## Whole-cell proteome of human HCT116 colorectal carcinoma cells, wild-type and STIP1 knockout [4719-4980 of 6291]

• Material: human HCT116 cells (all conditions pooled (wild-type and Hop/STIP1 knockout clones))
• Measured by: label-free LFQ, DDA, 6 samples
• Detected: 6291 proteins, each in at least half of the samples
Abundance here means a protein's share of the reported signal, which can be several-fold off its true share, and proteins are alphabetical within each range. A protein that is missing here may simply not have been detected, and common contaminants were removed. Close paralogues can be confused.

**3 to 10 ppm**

| Symbol | Accession |
| --- | --- |
| AAK1 | Q2M2I8 |
| ACOX3 | O15254 |
| ACP2 | P11117 |
| ACTR6 | Q9GZN1 |
| AFF4 | Q9UHB7 |
| AGAP1 | Q9UPQ3 |
| AGPAT1 | Q99943 |
| ALKBH1 | Q13686 |
| ALKBH4 | Q9NXW9 |
| ARFGAP3 | Q9NP61 |
| ARFRP1 | Q13795 |
| ARID4B | Q4LE39 |
| ARVCF | O00192 |
| ATF2 | P15336 |
| ATF7 | P17544 |
| ATP13A3 | Q9H7F0 |
| ATPAF1 | Q5TC12 |
| BACC1 | Q8IXM2 |
| BAG1 | Q99933 |
| BLOC1S4 | Q9NUP1 |
| BLOC1S5 | Q8TDH9 |
| C1orf226 | A1L170 |
| C1orf52 | Q8N6N3 |
| C2CD2 | Q9Y426 |
| C2CD5 | Q86YS7 |
| CAAP1 | Q9H8G2 |
| CARS | E9PLP0 |
| CBLL1 | Q75N03 |
| CC2D1B | Q5T0F9 |
| CCDC43 | Q96MW1 |
| CCNT2 | O60583 |
| CDC26 | Q8NHZ8 |
| CDK13 | Q14004 |
| CDKN1A | P38936 |
| CEBPB | P17676 |
| CEBPG | P53567 |
| CENPB | P07199 |
| CENPX | A8MT69 |
| CEP41 | Q9BYV8 |
| CFAP36 | Q96G28 |
| CHM | P24386 |
| CHMP3 | Q9Y3E7 |
| CLDN3 | O15551 |
| CLN5 | O75503 |
| CLSPN | Q9HAW4 |
| CLSTN1 | O94985 |
| COL6A2 | P12110 |
| COMMD3 | Q9UBI1 |
| CPVL | Q9H3G5 |
| CRTC2 | Q53ET0 |
| CTDSP1 | Q9GZU7 |
| CYP24A1 | Q07973 |
| DDR1 | Q08345 |
| DHRS7B | Q6IAN0 |
| DLGAP4 | Q9Y2H0 |
| DPH1 | Q9BZG8 |
| DVL1/DVL1P1 | O14640 |
| EOGT | Q5NDL2 |
| EPB41L5 | Q9HCM4 |
| ERBB2 | P04626 |
| ERICH5 | Q6P6B1 |
| FARP1 | Q9Y4F1 |
| FASTKD5 | Q7L8L6 |
| FOXJ3 | Q9UPW0 |
| FRMD5 | Q7Z6J6 |
| FSD1 | Q9BTV5 |
| FZD6 | O60353 |
| GABARAP | O95166 |
| GCA | P28676 |
| GCFC2 | P16383 |
| GMPR | P36959 |
| GPX4 | P36969 |
| GRHL2 | Q6ISB3 |
| GTF2H5 | Q6ZYL4 |
| GTSE1 | Q9NYZ3 |
| GUSB | P08236 |
| HABP4 | Q5JVS0 |
| HAUS1 | Q96CS2 |
| HAUS5 | O94927 |
| HIF1AN | Q9NWT6 |
| HLCS | P50747 |
| HOMER3 | Q9NSC5 |
| HPS5 | Q9UPZ3 |
| HS1BP3 | Q53T59 |
| IFT20 | Q8IY31 |
| ING1 | Q9UK53 |
| INTS10 | Q9NVR2 |
| IRAK1 | P51617 |
| ISG15 | P05161 |
| ITSN1 | Q15811 |
| JAG2 | Q9Y219 |
| JCAD | Q9P266 |
| JPH1 | Q9HDC5 |
| KCTD9 | Q7L273 |
| KHDRBS3 | O75525 |
| KIF3B | O15066 |
| KIRREL1 | Q96J84 |
| L1CAM | P32004 |
| LRCH1 | Q9Y2L9 |
| LRCH4 | O75427 |
| MAD2L2 | Q9UI95 |
| MAGED1 | Q9Y5V3 |
| MAP1LC3B/MAP1LC3B2 | Q9GZQ8 |
| MAP2 | P11137 |
| MAP7D3 | Q8IWC1 |
| MARF1 | Q9Y4F3 |
| MCC | P23508 |
| MICU1 | Q9BPX6 |
| MICU2 | Q8IYU8 |
| MIS18A | Q9NYP9 |
| MMP15 | P51511 |
| MOCS3 | O95396 |
| MRPL20 | Q9BYC9 |
| MSI1 | O43347 |
| MSL1 | Q68DK7 |
| MTBP | Q96DY7 |
| MTERF4 | Q7Z6M4 |
| MTFR1L | Q9H019 |
| MTMR12 | Q9C0I1 |
| MTMR2 | Q13614 |
| MTUS1 | Q9ULD2 |
| MUL1 | Q969V5 |
| MYADM | Q96S97 |
| MYO5C | Q9NQX4 |
| NAGA | P17050 |
| NAGLU | P54802 |
| NBN | O60934 |
| NCK2 | O43639 |
| NDUFAF1 | Q9Y375 |
| NDUFAF6 | Q330K2 |
| NES | P48681 |
| NFRKB | Q6P4R8 |
| NFYB | P25208 |
| NOL12 | Q9UGY1 |
| NSMCE1 | Q8WV22 |
| NSMCE3 | Q96MG7 |
| NSUN6 | Q8TEA1 |
| NTHL1 | P78549 |
| OARD1 | Q9Y530 |
| OGDHL | Q9ULD0 |
| ORC5 | O43913 |
| OTULIN | Q96BN8 |
| OXR1 | Q8N573 |
| PAK1IP1 | Q9NWT1 |
| PAN3 | Q58A45 |
| PARP2 | Q9UGN5 |
| PCIF1 | Q9H4Z3 |
| PDCD2 | Q16342 |
| PIGG | Q5H8A4 |
| PIP4K2B | P78356 |
| PIP4P2 | Q8N4L2 |
| PLEKHA5 | Q9HAU0 |
| PLIN2 | Q99541 |
| PLPP2 | O43688 |
| PLSCR1 | O15162 |
| PLXNA1 | Q9UIW2 |
| POP4 | O95707 |
| PPCDC | Q96CD2 |
| PRAG1 | Q86YV5 |
| PRPF18 | Q99633 |
| PRSS8 | Q16651 |
| PRUNE1 | Q86TP1 |
| PSMC3IP | Q9P2W1 |
| PTGR3 | Q8N4Q0 |
| PURB | Q96QR8 |
| RAB2B | Q8WUD1 |
| RAB8B | Q92930 |
| RABEP2 | Q9H5N1 |
| RABL6 | Q3YEC7 |
| RALBP1 | Q15311 |
| RBFA | Q8N0V3 |
| RBM47 | A0AV96 |
| RBPMS2 | Q6ZRY4 |
| RECQL5 | O94762 |
| REEP4 | Q9H6H4 |
| RETREG3 | Q86VR2 |
| RFX3 | P48380 |
| RHPN2 | Q8IUC4 |
| RIOK2 | Q9BVS4 |
| RLF | Q13129 |
| RMI1 | Q9H9A7 |
| RNASEH1 | O60930 |
| RNF10 | Q8N5U6 |
| RSPRY1 | Q96DX4 |
| RSRC1 | Q96IZ7 |
| S100A2 | P29034 |
| SAMD4B | Q5PRF9 |
| SAV1 | Q9H4B6 |
| SCD5 | Q86SK9 |
| SCML2 | Q9UQR0 |
| SEC62 | Q99442 |
| SELENOH | Q8IZQ5 |
| SELENOM | Q8WWX9 |
| SH2D3A | Q9BRG2 |
| SH3BP5L | Q7L8J4 |
| SIPA1L3 | O60292 |
| SIRT6 | Q8N6T7 |
| SKA1 | Q96BD8 |
| SKI | P12755 |
| SLC20A1 | Q8WUM9 |
| SLC20A2 | Q08357 |
| SLC25A19 | Q9HC21 |
| SLC29A1 | Q99808 |
| SLC39A11 | Q8N1S5 |
| SLC39A8 | Q9C0K1 |
| SLC5A6 | Q9Y289 |
| SMAD5 | Q99717 |
| SMIM20 | Q8N5G0 |
| SMYD3 | Q9H7B4 |
| SNX17 | Q15036 |
| SNX8 | Q9Y5X2 |
| SPRYD7 | Q5W111 |
| SRCAP | Q6ZRS2 |
| SSH1 | Q8WYL5 |
| SSX2IP | Q9Y2D8 |
| STBD1 | O95210 |
| STEEP1 | Q9H5V9 |
| STX4 | Q12846 |
| SUPT7L | O94864 |
| TADA3 | O75528 |
| TCF3 | P15923 |
| TEX30 | Q5JUR7 |
| TFAP4 | Q01664 |
| THAP12 | O43422 |
| TIMM22 | Q9Y584 |
| TMED3 | Q9Y3Q3 |
| TMEM181 | Q9P2C4 |
| TMUB2 | Q71RG4 |
| TMX3 | Q96JJ7 |
| TNK1 | Q13470 |
| TOPBP1 | Q92547 |
| TPM1 | H7BYY1 |
| TRIM2 | Q9C040 |
| TRIM59 | Q8IWR1 |
| TRMT61B | Q9BVS5 |
| TSEN15 | Q8WW01 |
| TUBGCP4 | Q9UGJ1 |
| TUBGCP6 | Q96RT7 |
| TUT7 | Q5VYS8 |
| TXNDC9 | O14530 |
| UBE2J2 | Q8N2K1 |
| USP54 | Q70EL1 |
| VRK3 | Q8IV63 |
| WDR37 | Q9Y2I8 |
| WDR54 | Q9H977 |
| WDR76 | Q9H967 |
| WNK1 | Q9H4A3 |
| XRCC3 | O43542 |
| YBEY | P58557 |
| ZBTB10 | Q96DT7 |
| ZC3H7A | Q8IWR0 |
| ZFC3H1 | O60293 |
| ZFP36L1 | Q07352 |
| ZFYVE19 | Q96K21 |
| ZGPAT | Q8N5A5 |
| ZNF143 | P52747 |
| ZNF146 | Q15072 |
| ZNF22 | P17026 |
| ZNF292 | O60281 |
| ZNF385A | Q96PM9 |
| ZNF48 | Q96MX3 |
| ZNF581 | Q9P0T4 |